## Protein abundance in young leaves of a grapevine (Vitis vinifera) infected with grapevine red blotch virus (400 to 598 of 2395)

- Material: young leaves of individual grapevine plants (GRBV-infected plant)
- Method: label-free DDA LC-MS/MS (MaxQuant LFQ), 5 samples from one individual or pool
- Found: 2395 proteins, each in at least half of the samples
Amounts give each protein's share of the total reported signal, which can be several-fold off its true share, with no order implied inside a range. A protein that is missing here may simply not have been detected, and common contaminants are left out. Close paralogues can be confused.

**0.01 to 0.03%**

| gene name | accession | protein |
| --- | --- | --- |
| 40N03_150 | C5DB68 | Pyruvate kinase |
| ANR | D7U6G6 | Anthocyanidin reductase ((2S)-flavan-3-ol-forming) |
| ANS | P51093 | Leucoanthocyanidin dioxygenase |
| atpI | Q0ZJ32 | ATP synthase subunit a, chloroplastic |
| CCD4a | U3M842 | Carotenoid cleavage dioxygenase 4a |
| CHS | P51090 | Chalcone synthase |
| F3H | P41090 | Naringenin,2-oxoglutarate 3-dioxygenase |
| g1 | F6HLL8 | glucan endo-1,3-beta-D-glucosidase |
| L-IDH2 | D7TMY3 | Enoyl reductase (ER) domain-containing protein |
| PDC1 | Q9FVE1 | Pyruvate decarboxylase 1 |
| PsaN | F6I0D9 | Putative photosystem I reaction center subunit N |
| ssuB | A5BPY3 | Uncharacterized protein |
| THI1-2 | F6H7K5 | Thiamine thiazole synthase 2, chloroplastic |
| VITISV_000603 | A5AWN5 | 40S ribosomal protein S7 |
| VITISV_001355 | A5AEY4 | AAA+ ATPase domain-containing protein |
| VITISV_005451 | A5AG54 | glutathione transferase |
| VITISV_006765 | A5BDU2 | Uncharacterized protein |
| VITISV_007438 | A5BYS9 | Proteasome subunit alpha type |
| VITISV_008621 | A5BWI0 | T-complex protein 1 subunit delta |
| VITISV_009130 | A5BTC8 | Nodulin-related protein 1 |
| VITISV_011731 | A5BL32 | S-(hydroxymethyl)glutathione dehydrogenase |
| VITISV_016119 | A5ATB7 | Methylenetetrahydrofolate reductase |
| VITISV_018440 | A5C703 | NB-ARC domain-containing protein |
| VITISV_018734 | A5BVR1 | Uncharacterized protein |
| VITISV_019712 | D7SVD4 | acetate--CoA ligase |
| VITISV_030551 | A5AWJ8 | NADP-dependent oxidoreductase domain-containing protein |
| VITISV_033628 | A5AHI1 | Fumarylacetoacetase |
| VITISV_035368 | A5BUD1 | Ras-related protein RIC2 |
| VITISV_037862 | A5AFM3 | leucine--tRNA ligase |
| VITISV_039682 | A5BA74 | PsbP C-terminal domain-containing protein |
| VITISV_040294 | A5AGJ5 | NADP-dependent oxidoreductase domain-containing protein |
| VITISV_040459 | A5APT3 | Peptidyl-prolyl cis-trans isomerase |
| VITISV_041925 | A5AEX6 | Dienelactone hydrolase domain-containing protein |
| VITISV_044041 | A5BF85 | coproporphyrinogen oxidase |
| VIT_00s0225g00020 | A5BKX2 | Large ribosomal subunit protein uL15/eL18 domain-containing protein |
| VIT_00s0264g00030 | D7T1R6 | Aconitate hydratase |
| VIT_00s0324g00070 | F6I2A0 | Glycosyltransferase |
| VIT_00s0391g00020 | F6HJK9 | Haloacid dehalogenase-like hydrolase domain-containing protein |
| VIT_00s0415g00030 | F6HCT7 | Heat shock 70 kDa protein, mitochondrial |
| VIT_01s0010g02900 | D7TAR8 | Proteasome subunit beta type |
| VIT_01s0011g00690 | F6HF82 | UDP-glucose 6-dehydrogenase |
| VIT_01s0011g02280 | F6HF38 | Alanine--tRNA ligase |
| VIT_01s0011g04350 | F6HFL6 | Fructose-bisphosphate aldolase |
| VIT_01s0011g04500 | F6HFK9 | FAD-binding FR-type domain-containing protein |
| VIT_01s0026g00990 | F6HPJ1 | Pyruvate dehydrogenase E1 component subunit alpha |
| VIT_01s0026g01720 | D7TND7 | Single-stranded DNA-binding protein WHY1, chloroplastic |
| VIT_01s0127g00720 | D7TDF1 | Carbonic anhydrase |
| VIT_02s0012g02050 | F6HT52 | Plastid lipid-associated protein/fibrillin conserved domain-containing protein |
| VIT_02s0025g00340 | D7TV61 | monodehydroascorbate reductase (NADH) |
| VIT_02s0025g00900 | F6HUQ8 | 6-phosphogluconate dehydrogenase, decarboxylating |
| VIT_02s0025g01500 | A5BVN4 | Nucleoside diphosphate kinase |
| VIT_02s0025g03600 | F6HUD1 | Glutathione peroxidase |
| VIT_03s0017g01760 | F6HTM6 | Gamma aminobutyrate transaminase 3, chloroplastic |
| VIT_03s0038g03270 | D7U4X1 | non-specific serine/threonine protein kinase |
| VIT_03s0038g04210 | F6I0N8 | non-specific serine/threonine protein kinase |
| VIT_03s0063g00370 | F6HQA7 | Nitrite reductase 1 |
| VIT_03s0063g01110 | F6HQF0 | Probable N-acetyl-gamma-glutamyl-phosphate reductase, chloroplastic |
| VIT_03s0063g02030 | F6HQJ5 | 4-hydroxy-3-methylbut-2-enyl diphosphate reductase |
| VIT_03s0063g02040 | D7TPX3 | ResB-like domain-containing protein |
| VIT_03s0063g02100 | D7TPX8 | Dolichyl-diphosphooligosaccharide--protein glycosyltransferase 48 kDa subunit |
| VIT_03s0063g02420 | A5BFL3 | Ras-related protein Rab7 |
| VIT_03s0063g02450 | D7TQ06 | Coatomer subunit gamma |
| VIT_03s0088g01040 | F6HBK5 | Aminotransferase class I/classII large domain-containing protein |
| VIT_04s0008g01270 | D7STR5 | Hexosyltransferase |
| VIT_04s0008g02320 | A5AHP0 | Coatomer subunit beta |
| VIT_04s0008g03010 | F6H2W4 | aspartate--tRNA ligase |
| VIT_04s0008g03600 | D7SUC0 | Tocopherol cyclase, chloroplastic |
| VIT_04s0008g05330 | F6H316 | RNA helicase |
| VIT_04s0008g06780 | F6H344 | Glutathione peroxidase |
| VIT_04s0023g00740 | D7SPN1 | Thioredoxin domain-containing protein |
| VIT_04s0023g01300 | D7SPI5 | Xaa-Pro aminopeptidase |
| VIT_04s0044g01750 | F6I0C1 | Thioredoxin reductase |
| VIT_04s0079g00600 | D7TA34 | Glutamate decarboxylase |
| VIT_05s0020g01170 | A5BM68 | TCTP domain-containing protein |
| VIT_05s0020g01540 | D7T6F9 | type I protein arginine methyltransferase |
| VIT_05s0020g02240 | D7T6M3 | At4g15545-like C-terminal domain-containing protein |
| VIT_05s0020g02540 | D7T6Q0 | Dienelactone hydrolase domain-containing protein |
| VIT_05s0020g02770 | F6HDM0 | DUF3700 domain-containing protein |
| VIT_05s0020g03170 | F6HDN6 | Lipoxygenase |
| VIT_05s0062g00890 | F6I490 | Uncharacterized protein |
| VIT_05s0077g00690 | F6H710 | Galactokinase |
| VIT_05s0077g02020 | F6H6W4 | soluble epoxide hydrolase |
| VIT_05s0077g02140 | F6H6Y0 | Uncharacterized protein |
| VIT_05s0094g01120 | A5BKL3 | 2-alkenal reductase [NAD(P)(+)] |
| VIT_05s0094g01550 | A5BXT5 | Guanosine nucleotide diphosphate dissociation inhibitor |
| VIT_05s0102g00710 | A5B8T3 | fructokinase |
| VIT_06s0004g00480 | F6GUN1 | Tubulin alpha chain |
| VIT_06s0004g02330 | D7SL30 | assimilatory sulfite reductase (ferredoxin) |
| VIT_06s0004g03190 | D7SKV3 | Proteasome subunit beta |
| VIT_06s0004g04510 | A5C0Z3 | Heat shock cognate 70 kDa protein |
| VIT_06s0004g05870 | F6GUV7 | Tubulin beta chain |
| VIT_06s0004g06020 | D7SK33 | Alpha-1,4 glucan phosphorylase |
| VIT_06s0004g06140 | F6GUU0 | Large ribosomal subunit protein uL4c |
| VIT_06s0004g08460 | D7SJF5 | CBS domain-containing protein |
| VIT_06s0061g01340 | F6GW48 | 2-carboxy-D-arabinitol-1-phosphatase |
| VIT_06s0080g00940 | F6HHD4 | cyanoalanine nitrilase |
| VIT_07s0005g00180 | F6HZ35 | AIG1-type G domain-containing protein |
| VIT_07s0005g00290 | F6HZ39 | UspA domain-containing protein |
| VIT_07s0005g00880 | D7U2D2 | fumarate hydratase |
| VIT_07s0005g01460 | D7U2I4 | Probable glutamyl endopeptidase, chloroplastic |
| VIT_07s0031g02560 | D7SWF9 | RCC1-like domain-containing protein |
| VIT_07s0104g00410 | D7TPC1 | Dienelactone hydrolase domain-containing protein |
| VIT_07s0151g00090 | F6HWN2 | Enoyl reductase (ER) domain-containing protein |
| VIT_08s0007g03160 | D7TJ83 | signal-recognition-particle GTPase |
| VIT_08s0007g06390 | F6HLJ7 | enoyl-[acyl-carrier-protein] reductase (NADH) |
| VIT_08s0007g07180 | F6HLF0 | Eukaryotic translation initiation factor 3 subunit C |
| VIT_08s0007g07400 | F6HLB4 | Glutamate dehydrogenase |
| VIT_08s0007g07460 | D7TI60 | CCT-theta |
| VIT_08s0007g07530 | F6HLA7 | NADPH-dependent aldehyde reductase-like protein, chloroplastic |
| VIT_08s0007g08290 | D7THY7 | Tr-type G domain-containing protein |
| VIT_08s0007g08370 | A5BIQ8 | Small ribosomal subunit protein uS5 |
| VIT_08s0007g08540 | F6HKY8 | magnesium chelatase |
| VIT_08s0032g00910 | F6I3P9 | FAS1 domain-containing protein |
| VIT_08s0040g00320 | F6HQS7 | non-reducing end alpha-L-arabinofuranosidase |
| VIT_08s0040g00410 | A5AXI5 | Proteasome subunit alpha type |
| VIT_08s0040g01700 | D7TQM9 | Isocitrate dehydrogenase |
| VIT_08s0056g01690 | F6HMP8 | Plastidal glycolate/glycerate translocator 1, chloroplastic |
| VIT_08s0105g00590 | D7SY30 | Chlorophyll synthase, chloroplastic |
| VIT_09s0002g00980 | A5ALB2 | Proteasome subunit alpha type |
| VIT_09s0002g01620 | F6HXY7 | Uncharacterized protein |
| VIT_09s0002g01800 | D7TZW9 | Acetyltransferase component of pyruvate dehydrogenase complex |
| VIT_09s0002g02290 | D7U012 | Beta-galactosidase |
| VIT_09s0002g02340 | F6HY26 | Glyoxylate/succinic semialdehyde reductase 2, chloroplastic |
| VIT_09s0002g04330 | D7U0I2 | Small ribosomal subunit protein uS17c |
| VIT_09s0002g04680 | F6HYG1 | Heat shock 70 kDa protein 14 |
| VIT_09s0002g05600 | F6HX69 | ABC transporter domain-containing protein |
| VIT_09s0002g07500 | D7U166 | AB hydrolase-1 domain-containing protein |
| VIT_09s0002g08260 | D7TZA8 | CobW C-terminal domain-containing protein |
| VIT_10s0003g03150 | A5AX91 | 60S ribosomal protein L18a |
| VIT_10s0042g00070 | A5BSR0 | Proteasome subunit alpha type |
| VIT_10s0042g00950 | D7TEX3 | Succinate--CoA ligase |
| VIT_10s0116g01480 | F6H7I5 | dihydrolipoyllysine-residue succinyltransferase |
| VIT_10s0116g01660 | F6H7L5 | Lactoylglutathione lyase |
| VIT_11s0016g03440 | D7TBJ2 | lactoylglutathione lyase |
| VIT_11s0016g05260 | D7TC09 | DUF3119 family protein |
| VIT_11s0052g01030 | D7SQ96 | Mitochondrial outer membrane protein porin 6 |
| VIT_12s0028g01250 | F6H561 | ATP-dependent Clp protease proteolytic subunit |
| VIT_12s0028g03130 | E0CTI4 | 26S proteasome non-ATPase regulatory subunit 2 homolog |
| VIT_12s0028g03380 | F6H5F0 | ADP/ATP translocase |
| VIT_13s0047g01160 | D7TF52 | 60S ribosomal protein L13 |
| VIT_13s0067g03800 | F6HC13 | Cytochrome c oxidase subunit 6b-1 |
| VIT_13s0067g03810 | F6HC12 | Cytochrome c oxidase subunit 6b-1 |
| VIT_13s0084g00160 | F6HVA4 | Uncharacterized protein |
| VIT_13s0156g00180 | D7TNT9 | Citrate synthase |
| VIT_14s0006g00350 | D7TSJ8 | Glutamine synthetase |
| VIT_14s0006g02020 | F6HSN0 | NADH dehydrogenase [ubiquinone] iron-sulfur protein 1, mitochondrial |
| VIT_14s0060g00060 | D7UAC9 | RNA helicase |
| VIT_14s0060g00550 | D7UA89 | ATP citrate synthase |
| VIT_14s0060g00850 | D7UA58 | PsbP C-terminal domain-containing protein |
| VIT_14s0060g01930 | A5BIA1 | Large ribosomal subunit protein uL15/eL18 domain-containing protein |
| VIT_14s0060g02360 | A5B8T6 | Histone H2A |
| VIT_14s0060g02430 | F6I4K9 | PsbP C-terminal domain-containing protein |
| VIT_14s0066g00050 | F6HV85 | Protein SIEVE ELEMENT OCCLUSION B |
| VIT_14s0066g00950 | F6HUY0 | Isocitrate dehydrogenase |
| VIT_14s0066g02550 | D7TX08 | Plasma membrane ATPase |
| VIT_14s0081g00500 | F6HVJ1 | H15 domain-containing protein |
| VIT_15s0021g00500 | D7SM51 | Malic enzyme |
| VIT_15s0024g00390 | F6I5H4 | Large ribosomal subunit protein uL3c |
| VIT_15s0046g01760 | D7UCH9 | Reticulon-like protein |
| VIT_15s0046g03670 | D7UC26 | Malic enzyme |
| VIT_15s0048g00900 | D7U7S6 | Proteasome subunit beta type |
| VIT_16s0022g01460 | A5AJ83 | Small ribosomal subunit protein uS10 domain-containing protein |
| VIT_16s0050g01510 | E0CUS4 | Protein SGT1-like B |
| VIT_16s0098g01540 | E0CV77 | Thylakoid lumenal 17.4 kDa protein, chloroplastic |
| VIT_16s0098g01580 | F6H7B3 | Luminal-binding protein 5 |
| VIT_16s0098g01630 | E0CV68 | Importin N-terminal domain-containing protein |
| VIT_17s0000g04270 | D7SIU1 | PPIase cyclophilin-type domain-containing protein |
| VIT_17s0000g05250 | F6GTD1 | Uncharacterized protein |
| VIT_17s0000g08390 | D7SHS1 | 1-deoxy-D-xylulose-5-phosphate reductoisomerase |
| VIT_17s0000g09840 | F6GTM7 | Adenosylhomocysteinase |
| VIT_17s0000g10280 | D7SHA2 | Nucleoside diphosphate kinase |
| VIT_18s0001g00480 | F6H0C8 | CCT-beta |
| VIT_18s0001g00690 | A5AJY2 | glutathione transferase |
| VIT_18s0001g01490 | A5ASV7 | Uncharacterized protein |
| VIT_18s0001g02050 | F6H0J2 | Protein TolB |
| VIT_18s0001g02470 | F6H0K6 | L-ascorbate peroxidase |
| VIT_18s0001g09890 | F6GZY2 | D-3-phosphoglycerate dehydrogenase |
| VIT_18s0001g10330 | F6H1C2 | Subtilisin-like protease SBT1.9 |
| VIT_18s0001g11140 | F6H1E0 | Peptidase S9 prolyl oligopeptidase catalytic domain-containing protein |
| VIT_18s0001g12000 | F6H042 | Geranylgeranyl pyrophosphate synthase, chloroplastic |
| VIT_18s0001g12290 | E0CQ31 | Outer envelope pore protein 24, chloroplastic |
| VIT_18s0001g12760 | F6H059 | Proteasome subunit alpha type |
| VIT_18s0001g13430 | F6GZQ1 | Coatomer subunit alpha |
| VIT_18s0072g00160 | F6GY60 | Peroxidase |
| VIT_18s0089g01420 | D7SMS2 | AB hydrolase-1 domain-containing protein |
| VIT_19s0014g01640 | E0CSB6 | Malate dehydrogenase |
| VIT_19s0014g02480 | E0CSI1 | Probable bifunctional methylthioribulose-1-phosphate dehydratase/enolase-phosphatase E1 1 |
| VIT_19s0014g03160 | E0CSP0 | NADPH-protochlorophyllide oxidoreductase |
| VIT_19s0027g00130 | F6H4W1 | Translation initiation factor IF-2, chloroplastic |
| VIT_19s0085g01030 | F6H9S5 | Metacaspase-5 |
| VIT_19s0090g01320 | D7T850 | Cell division protein FtsZ-like 1, chloroplastic |
| VIT_19s0140g00210 | F6HRG1 | Heme-binding protein 2 |

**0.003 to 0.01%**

| gene name | accession | protein |
| --- | --- | --- |
| CHI | A5BMU2 | Chalcone-flavonone isomerase family protein |
| VITISV_008875 | A5B542 | Coatomer subunit delta |
| VITISV_040920 | A5APU3 | 40S ribosomal protein S27 |
| VIT_05s0124g00020 | F6I3Q7 | Isocitrate lyase |
| VIT_07s0031g01560 | D7SW56 | Uncharacterized protein |
| VIT_17s0000g08890 | D7SHM5 | Cell division cycle protein 48-like |
| VIT_18s0001g06250 | F6H0X2 | Phospho-2-dehydro-3-deoxyheptonate aldolase |